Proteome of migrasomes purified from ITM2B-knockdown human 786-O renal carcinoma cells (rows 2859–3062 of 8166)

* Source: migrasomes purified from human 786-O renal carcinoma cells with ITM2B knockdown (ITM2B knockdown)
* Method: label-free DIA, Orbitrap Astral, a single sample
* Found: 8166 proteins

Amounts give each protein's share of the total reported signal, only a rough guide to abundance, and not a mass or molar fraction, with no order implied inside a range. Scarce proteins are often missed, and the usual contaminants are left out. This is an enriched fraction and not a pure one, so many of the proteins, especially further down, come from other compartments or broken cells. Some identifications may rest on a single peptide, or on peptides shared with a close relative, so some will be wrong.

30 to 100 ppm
* ATP-binding cassette sub-family C member 3 (ABCC3) [O15438] | annotated in: basolateral cell membrane and basal cell membrane
* Lysophosphatidylserine lipase ABHD12 (ABHD12) [Q8N2K0] | annotated in: endoplasmic reticulum
* Costars family protein ABRACL (ABRACL) [Q9P1F3]
* Lysosomal acid phosphatase (ACP2) [P11117] | annotated in: lysosome
* Disintegrin and metalloproteinase domain-containing protein 9 (ADAM9) [Q13443] | annotated in: cell membrane and secreted
* AFG1-like ATPase (AFG1L) [Q8WV93] | annotated in: mitochondrion
* Arf-GAP domain and FG repeat-containing protein 1 (AGFG1) [P52594] | annotated in: nucleus and cytoplasmic vesicle
* A-kinase anchor protein 1, mitochondrial (AKAP1) [Q92667] | annotated in: mitochondrion
* A-kinase anchor protein 17A (AKAP17A) [Q02040] | annotated in: nucleus
* Aldo-keto reductase family 1 member B10 (AKR1B10) [O60218] | annotated in: lysosome and secreted
* Alpha-ketoglutarate-dependent dioxygenase alkB homolog 4 (ALKBH4) [Q9NXW9] | annotated in: cytoplasm and nucleus
* AP-3 complex subunit beta-1 (AP3B1) [O00203] | annotated in: cytoplasmic vesicle and clathrin-coated vesicle membrane
* Rho GTPase-activating protein 22 (ARHGAP22) [Q7Z5H3] | annotated in: cytoplasm and nucleus
* ADP-ribosylation factor-like protein 8A (ARL8A) [Q96BM9] | annotated in: late endosome membrane and lysosome
* Acid ceramidase (ASAH1) [Q13510] | annotated in: lysosome and secreted
* Abnormal spindle-like microcephaly-associated protein (ASPM) [Q8IZT6] | annotated in: cytoplasm and cytoskeleton
* Cyclic AMP-dependent transcription factor ATF-6 beta (ATF6B) [Q99941] | annotated in: endoplasmic reticulum and nucleus
* Ubiquitin-like-conjugating enzyme ATG3 (ATG3) [Q9NT62] | annotated in: cytoplasm
* Phospholipid-transporting ATPase IH (ATP11A) [P98196] | annotated in: cell membrane and early endosome
* Phospholipid-transporting ATPase IF (ATP11B) [Q9Y2G3] | annotated in: recycling endosome membrane and early endosome
* Polyamine-transporting ATPase 13A3 (ATP13A3) [Q9H7F0] | annotated in: recycling endosome membrane and early endosome membrane
* Calcium-transporting ATPase type 2C member 1 (ATP2C1) [P98194] | annotated in: Golgi
* Renin receptor (ATP6AP2) [O75787] | annotated in: endoplasmic reticulum and lysosome
* ATP synthase mitochondrial F1 complex assembly factor 1 (ATPAF1) [Q5TC12] | annotated in: mitochondrion
* Brain acid soluble protein 1 (BASP1) [P80723] | annotated in: cell membrane and cell projection
* Mitochondrial chaperone BCS1 (BCS1L) [Q9Y276] | annotated in: mitochondrion
* BolA-like protein 3 (BOLA3) [Q53S33] | annotated in: mitochondrion
* Glycoprotein-N-acetylgalactosamine 3-beta-galactosyltransferase 1 (C1GALT1) [Q9NS00] | annotated in: membrane
* Complement C4-A (C4A) [P0C0L4] | annotated in: secreted and synapse
* Carbonic anhydrase 2 (CA2) [P00918] | annotated in: cytoplasm and cell membrane
* Calcium/calmodulin-dependent protein kinase type II subunit delta (CAMK2D) [Q13557] | annotated in: cell membrane and sarcolemma
* Coiled-coil domain-containing protein 90B, mitochondrial (CCDC90B) [Q9GZT6] | annotated in: mitochondrion
* CCN family member 1 (CCN1) [O00622] | annotated in: secreted
* CD99 antigen (CD99) [P14209] | annotated in: membrane
* Borealin (CDCA8) [Q53HL2] | annotated in: nucleus and nucleolus
* Cofilin-2 (CFL2) [Q9Y281] | annotated in: nucleus and cytoplasm
* Chondroitin sulfate glucuronyltransferase (CHPF2) [Q9P2E5] | annotated in: Golgi
* CAP-Gly domain-containing linker protein 1 (CLIP1) [P30622] | annotated in: cytoplasm and cytoskeleton
* CXADR-like membrane protein (CLMP) [Q9H6B4] | annotated in: cell junction and tight junction
* Methylosome subunit pICln (CLNS1A) [P54105] | annotated in: cytoplasm and cytosol
* Clathrin heavy chain 2 (CLTCL1) [P53675] | annotated in: cytoplasmic vesicle membrane and membrane
* CCHC-type zinc finger nucleic acid binding protein (CNBP) [P62633] | annotated in: nucleus and cytoplasm
* CCR4-NOT transcription complex subunit 10 (CNOT10) [Q9H9A5] | annotated in: cytoplasm and nucleus
* COMM domain-containing protein 4 (COMMD4) [Q9H0A8] | annotated in: cytoplasm and nucleus
* Ubiquinone biosynthesis protein COQ4 homolog, mitochondrial (COQ4) [Q9Y3A0] | annotated in: mitochondrion
* Coronin-7 (CORO7) [P57737] | annotated in: Golgi and cytoplasmic vesicle
* Cleavage and polyadenylation specificity factor subunit 2 (CPSF2) [Q9P2I0] | annotated in: nucleus
* DALR anticodon-binding domain-containing protein 3 (DALRD3) [Q5D0E6]
* Lipoamide acyltransferase component of branched-chain alpha-keto acid dehydrogenase complex, mitochondrial (DBT) [P11182] | annotated in: mitochondrion
* L-xylulose reductase (DCXR) [Q7Z4W1] | annotated in: membrane
* Probable ATP-dependent RNA helicase DDX23 (DDX23) [Q9BUQ8] | annotated in: nucleus and chromosome
* Protein DEK (DEK) [P35659] | annotated in: nucleus
* 2-(3-amino-3-carboxypropyl)histidine synthase subunit 2 (DPH2) [Q9BQC3]
* Dipeptidyl peptidase 9 (DPP9) [Q86TI2] | annotated in: cytoplasm and cytosol
* Developmentally-regulated GTP-binding protein 1 (DRG1) [Q9Y295] | annotated in: nucleus and cytoplasm
* Eukaryotic translation initiation factor 1A, X-chromosomal (EIF1AX) [P47813] | annotated in: cytoplasm
* EGF domain-specific O-linked N-acetylglucosamine transferase (EOGT) [Q5NDL2] | annotated in: endoplasmic reticulum
* ELKS/Rab6-interacting/CAST family member 1 (ERC1) [Q8IUD2] | annotated in: cytoplasm and cytoskeleton
* ERI1 exoribonuclease 3 (ERI3) [O43414]
* Endoplasmic reticulum lectin 1 (ERLEC1) [Q96DZ1] | annotated in: endoplasmic reticulum
* Exostosin-like 3 (EXTL3) [O43909] | annotated in: endoplasmic reticulum and Golgi
* FAS-associated factor 1 (FAF1) [Q9UNN5] | annotated in: nucleus
* Protein FAM98A (FAM98A) [Q8NCA5]
* F-box only protein 3 (FBXO3) [Q9UK99] | annotated in: nucleus
* FK506-binding protein 15 (FKBP15) [Q5T1M5] | annotated in: cytoplasm and cell projection
* Folylpolyglutamate synthase, mitochondrial (FPGS) [Q05932] | annotated in: mitochondrion and cytoplasm
* FUN14 domain-containing protein 2 (FUNDC2) [Q9BWH2] | annotated in: mitochondrion and nucleus
* Glucose-6-phosphatase 3 (G6PC3) [Q9BUM1] | annotated in: endoplasmic reticulum
* Glutamyl-tRNA(Gln) amidotransferase subunit B, mitochondrial (GATB) [O75879] | annotated in: mitochondrion
* Glycolipid transfer protein (GLTP) [Q9NZD2] | annotated in: cytoplasm
* Guanine nucleotide-binding protein G(I)/G(S)/G(O) subunit gamma-11 (GNG11) [P61952] | annotated in: cell membrane
* Protein GPR107 (GPR107) [Q5VW38] | annotated in: cell membrane and Golgi
* Eukaryotic peptide chain release factor GTP-binding subunit ERF3B (GSPT2) [Q8IYD1] | annotated in: cytoplasm
* GTP-binding protein 1 (GTPBP1) [O00178] | annotated in: cytoplasm
* Histone H1.5 (H1-5) [P16401] | annotated in: nucleus and chromosome
* HBS1-like protein (HBS1L) [Q9Y450] | annotated in: cytoplasm
* Adenosine 5'-monophosphoramidase HINT2 (HINT2) [Q9BX68] | annotated in: mitochondrion
* High mobility group protein B3 (HMGB3) [O15347] | annotated in: nucleus and chromosome
* Protein Hook homolog 3 (HOOK3) [Q86VS8] | annotated in: cytoplasm and cytoskeleton
* Inactive hydroxysteroid dehydrogenase-like protein 1 (HSDL1) [Q3SXM5] | annotated in: mitochondrion
* Protein HTATIP2 (HTATIP2) [Q9BUP3] | annotated in: cytoplasm
* Huntingtin-interacting protein K (HYPK) [Q9NX55] | annotated in: nucleus and cytoplasm
* Interferon-induced protein with tetratricopeptide repeats 5 (IFIT5) [Q13325] | annotated in: cell projection and ruffle membrane
* Immortalization up-regulated protein (IMUP) [Q9GZP8] | annotated in: nucleus
* Integrator complex subunit 10 (INTS10) [Q9NVR2] | annotated in: nucleus
* Integrator complex subunit 13 (INTS13) [Q9NVM9] | annotated in: nucleus and cytoplasm
* Integrator complex subunit 3 (INTS3) [Q68E01] | annotated in: nucleus and cytoplasm
* Importin-13 (IPO13) [O94829] | annotated in: cytoplasm and nucleus
* Iron-sulfur cluster assembly enzyme ISCU (ISCU) [Q9H1K1] | annotated in: mitochondrion and cytoplasm
* IST1 homolog (IST1) [P53990] | annotated in: cytoplasmic vesicle and cytoplasm
* Uncharacterized protein KIAA2013 (KIAA2013) [Q8IYS2] | annotated in: membrane
* Kinesin-like protein KIF13B (KIF13B) [Q9NQT8] | annotated in: cytoplasm and cytoskeleton
* Lethal(2) giant larvae protein homolog 1 (LLGL1) [Q15334] | annotated in: early endosome membrane and Golgi
* Phosphatidate phosphatase LPIN2 (LPIN2) [Q92539] | annotated in: nucleus and cytoplasm
* Leucine-rich repeat-containing protein 47 (LRRC47) [Q8N1G4]
* Volume-regulated anion channel subunit LRRC8E (LRRC8E) [Q6NSJ5] | annotated in: cell membrane and endoplasmic reticulum
* Core histone macro-H2A.2 (MACROH2A2) [Q9P0M6] | annotated in: nucleus and chromosome
* MAP7 domain-containing protein 1 (MAP7D1) [Q3KQU3] | annotated in: cytoplasm and cytoskeleton
* Serine/threonine-protein kinase MARK2 (MARK2) [Q7KZI7] | annotated in: cell membrane and cytoplasm
* Myelin basic protein (MBP) [P02686] | annotated in: myelin membrane and nucleus
* Hepatocyte growth factor receptor (MET) [P08581] | annotated in: membrane and secreted
* Melanoma inhibitory activity protein 2 (MIA2) [Q96PC5] | annotated in: endoplasmic reticulum
* Calcium uptake protein 1, mitochondrial (MICU1) [Q9BPX6] | annotated in: mitochondrion
* 3-mercaptopyruvate sulfurtransferase (MPST) [P25325] | annotated in: cytoplasm and mitochondrion
* Large ribosomal subunit protein bL32m (MRPL32) [Q9BYC8] | annotated in: mitochondrion
* Large ribosomal subunit protein mL51 (MRPL51) [Q4U2R6] | annotated in: mitochondrion
* Unconventional myosin-X (MYO10) [Q9HD67] | annotated in: cytoplasm and cytosol
* Unconventional myosin-IXb (MYO9B) [Q13459] | annotated in: cytoplasm and cell cortex
* Neural cell adhesion molecule 1 (NCAM1) [P13591] | annotated in: cell membrane and secreted
* Condensin complex subunit 2 (NCAPH) [Q15003] | annotated in: nucleus and cytoplasm
* Nuclear cap-binding protein subunit 2 (NCBP2) [P52298] | annotated in: nucleus and cytoplasm
* NADH dehydrogenase [ubiquinone] 1 alpha subcomplex subunit 3 (NDUFA3) [O95167] | annotated in: mitochondrion
* Complex I intermediate-associated protein 30, mitochondrial (NDUFAF1) [Q9Y375] | annotated in: mitochondrion
* NADH dehydrogenase [ubiquinone] 1 alpha subcomplex assembly factor 4 (NDUFAF4) [Q9P032] | annotated in: mitochondrion and membrane
* NADH dehydrogenase [ubiquinone] 1 beta subcomplex subunit 6 (NDUFB6) [O95139] | annotated in: mitochondrion
* NADH dehydrogenase [ubiquinone] iron-sulfur protein 5 (NDUFS5) [O43920] | annotated in: mitochondrion
* NADH dehydrogenase [ubiquinone] iron-sulfur protein 7, mitochondrial (NDUFS7) [O75251] | annotated in: mitochondrion
* Optic atrophy 3 protein (OPA3) [Q9H6K4] | annotated in: mitochondrion
* Osteoclast-stimulating factor 1 (OSTF1) [Q92882] | annotated in: cytoplasm
* Prolyl 3-hydroxylase 3 (P3H3) [Q8IVL6] | annotated in: endoplasmic reticulum
* Lymphokine-activated killer T-cell-originated protein kinase (PBK) [Q96KB5]
* Peflin (PEF1) [Q9UBV8] | annotated in: cytoplasm and endoplasmic reticulum
* Phosphatidylinositol 5-phosphate 4-kinase type-2 beta (PIP4K2B) [P78356] | annotated in: endoplasmic reticulum and cell membrane
* Plexin-A1 (PLXNA1) [Q9UIW2] | annotated in: cell membrane
* Protein PML (PML) [P29590] | annotated in: nucleus and nucleoplasm
* DNA-directed RNA polymerases I and III subunit RPAC1 (POLR1C) [O15160] | annotated in: nucleus and nucleolus
* Liprin-beta-1 (PPFIBP1) [Q86W92] | annotated in: cytoplasm and cell cortex
* Peptidyl-prolyl cis-trans isomerase D (PPID) [Q08752] | annotated in: cytoplasm and nucleus
* Peptidyl-prolyl cis-trans isomerase-like 1 (PPIL1) [Q9Y3C6] | annotated in: nucleus
* Protein phosphatase 1 regulatory subunit 7 (PPP1R7) [Q15435] | annotated in: nucleus
* Serine/threonine-protein phosphatase 2A 65 kDa regulatory subunit A beta isoform (PPP2R1B) [P30154]
* cAMP-dependent protein kinase catalytic subunit alpha (PRKACA) [P17612] | annotated in: cytoplasm and cell membrane
* Protein arginine N-methyltransferase 3 (PRMT3) [O60678] | annotated in: cytoplasm and cytosol
* Phosphatidylserine synthase 2 (PTDSS2) [Q9BVG9] | annotated in: endoplasmic reticulum
* Tyrosine-protein phosphatase non-receptor type 23 (PTPN23) [Q9H3S7] | annotated in: nucleus and cytoplasm
* Receptor-type tyrosine-protein phosphatase delta (PTPRD) [P23468] | annotated in: membrane
* Receptor-type tyrosine-protein phosphatase gamma (PTPRG) [P23470] | annotated in: membrane
* Peptidyl-tRNA hydrolase (PTRH1) [Q86Y79]
* Queuosine 5'-phosphate N-glycosylase/hydrolase (QNG1) [Q5T6V5]
* Rab3 GTPase-activating protein non-catalytic subunit (RAB3GAP2) [Q9H2M9] | annotated in: cytoplasm and endoplasmic reticulum
* Double-strand-break repair protein rad21 homolog (RAD21) [O60216] | annotated in: nucleus and chromosome
* RELT-like protein 1 (RELL1) [Q8IUW5] | annotated in: cell membrane
* RING finger protein 214 (RNF214) [Q8ND24]
* Replication protein A 14 kDa subunit (RPA3) [P35244] | annotated in: nucleus
* Ribonuclease P protein subunit p40 (RPP40) [O75818] | annotated in: nucleus and nucleolus
* Ras-related GTP-binding protein C (RRAGC) [Q9HB90] | annotated in: cytoplasm and nucleus
* Replication termination factor 2 (RTF2) [Q9BY42] | annotated in: chromosome
* RWD domain-containing protein 1 (RWDD1) [Q9H446]
* Scaffold attachment factor B1 (SAFB) [Q15424] | annotated in: nucleus
* Splicing factor 3B subunit 2 (SF3B2) [Q13435] | annotated in: nucleus
* Spindle and kinetochore-associated protein 3 (SKA3) [Q8IX90] | annotated in: cytoplasm and cytoskeleton
* Solute carrier family 12 member 9 (SLC12A9) [Q9BXP2] | annotated in: cell membrane and lysosome
* Sodium-dependent multivitamin transporter (SLC5A6) [Q9Y289] | annotated in: cell membrane and apical cell membrane
* Small integral membrane protein 12 (SMIM12) [Q96EX1] | annotated in: membrane
* Sphingomyelin phosphodiesterase 2 (SMPD2) [O60906] | annotated in: cell membrane
* Sorting nexin-8 (SNX8) [Q9Y5X2] | annotated in: early endosome membrane
* Son of sevenless homolog 1 (SOS1) [Q07889]
* Serine/arginine repetitive matrix protein 1 (SRRM1) [Q8IYB3] | annotated in: nucleus
* Serine/arginine-rich splicing factor 10 (SRSF10) [O75494] | annotated in: nucleus and cytoplasm
* Double-stranded RNA-binding protein Staufen homolog 1 (STAU1) [O95793] | annotated in: cytoplasm and rough endoplasmic reticulum
* TBC1 domain family member 2A (TBC1D2) [Q9BYX2] | annotated in: cytoplasm and cytoplasmic vesicle
* Tubulin-specific chaperone E (TBCE) [Q15813] | annotated in: cytoplasm and cytoskeleton
* Telomerase protein component 1 (TEP1) [Q99973] | annotated in: nucleus and chromosome
* Tuftelin-interacting protein 11 (TFIP11) [Q9UBB9] | annotated in: cytoplasm and nucleus
* Tissue factor pathway inhibitor 2 (TFPI2) [P48307] | annotated in: secreted
* Protein THEM6 (THEM6) [Q8WUY1] | annotated in: secreted
* THO complex subunit 3 (THOC3) [Q96J01] | annotated in: nucleus
* Metalloproteinase inhibitor 1 (TIMP1) [P01033] | annotated in: secreted
* Transducin-like enhancer protein 3 (TLE3) [Q04726] | annotated in: nucleus
* Transmembrane emp24 domain-containing protein 3 (TMED3) [Q9Y3Q3] | annotated in: endoplasmic reticulum and Golgi
* Transmembrane protein 41A (TMEM41A) [Q96HV5] | annotated in: membrane
* Protein O-mannosyl-transferase TMTC3 (TMTC3) [Q6ZXV5] | annotated in: membrane and endoplasmic reticulum
* BTB/POZ domain-containing adapter for CUL3-mediated RhoA degradation protein 2 (TNFAIP1) [Q13829] | annotated in: cytoplasm and nucleus
* Target of EGR1 protein 1 (TOE1) [Q96GM8] | annotated in: nucleus and nucleolus
* Mitochondrial import receptor subunit TOM6 homolog (TOMM6) [Q96B49] | annotated in: mitochondrion
* Mitochondrial import receptor subunit TOM70 (TOMM70) [O94826] | annotated in: mitochondrion
* Torsin-3A (TOR3A) [Q9H497] | annotated in: cytoplasm and endoplasmic reticulum
* Torsin-4A (TOR4A) [Q9NXH8] | annotated in: membrane
* Tumor protein p63-regulated gene 1-like protein (TPRG1L) [Q5T0D9] | annotated in: cytoplasmic vesicle and secretory vesicle
* Targeting protein for Xklp2 (TPX2) [Q9ULW0] | annotated in: nucleus and cytoplasm
* E3 ubiquitin-protein ligase TRIM56 (TRIM56) [Q9BRZ2] | annotated in: cytoplasm
* Tetratricopeptide repeat protein 19, mitochondrial (TTC19) [Q6DKK2] | annotated in: mitochondrion
* Tetratricopeptide repeat protein 21B (TTC21B) [Q7Z4L5] | annotated in: cytoplasm and cytoskeleton
* Tetratricopeptide repeat protein 38 (TTC38) [Q5R3I4]
* Thioredoxin reductase 2, mitochondrial (TXNRD2) [Q9NNW7] | annotated in: mitochondrion
* Ubiquitin-conjugating enzyme E2 D2 (UBE2D2) [P62837]
* Ubiquitin-conjugating enzyme E2 E2 (UBE2E2) [Q96LR5]
* Ubiquitin-conjugating enzyme E2 Z (UBE2Z) [Q9H832] | annotated in: cytoplasm and nucleus
* E3 ubiquitin-protein ligase UBR1 (UBR1) [Q8IWV7] | annotated in: cytoplasm and cytosol
* Protein unc-119 homolog A (UNC119) [Q13432] | annotated in: cytoplasm and cytoskeleton
* Protein UXT (UXT) [Q9UBK9] | annotated in: cytoplasm and nucleus
* Protein VAC14 homolog (VAC14) [Q08AM6] | annotated in: endosome membrane and microsome membrane
* Vesicle-associated membrane protein-associated protein B/C (VAPB) [O95292] | annotated in: endoplasmic reticulum
* Vacuolar protein sorting-associated protein 16 homolog (VPS16) [Q9H269] | annotated in: late endosome membrane and lysosome
* WW domain-binding protein 11 (WBP11) [Q9Y2W2] | annotated in: nucleus and cytoplasm
* Zinc finger C3H1 domain-containing protein (ZFC3H1) [O60293] | annotated in: nucleus
* Zinc finger protein ZPR1 (ZPR1) [O75312] | annotated in: nucleus and nucleolus
* Centromere/kinetochore protein zw10 homolog (ZW10) [O43264] | annotated in: cytoplasm and endoplasmic reticulum

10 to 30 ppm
* Cytoplasmic dynein 2 heavy chain 1 (DYNC2H1) [Q8NCM8] | annotated in: cytoplasm and cytoskeleton
* General transcription factor IIH subunit 4 (GTF2H4) [Q92759] | annotated in: nucleus
* DNA polymerase alpha subunit B (POLA2) [Q14181] | annotated in: nucleus
* Rho-associated protein kinase 2 (ROCK2) [O75116] | annotated in: cytoplasm and cell membrane
* Small integral membrane protein 7 (SMIM7) [Q9BQ49] | annotated in: membrane
* tRNA (34-2'-O)-methyltransferase regulator WDR6 (WDR6) [Q9NNW5] | annotated in: cytoplasm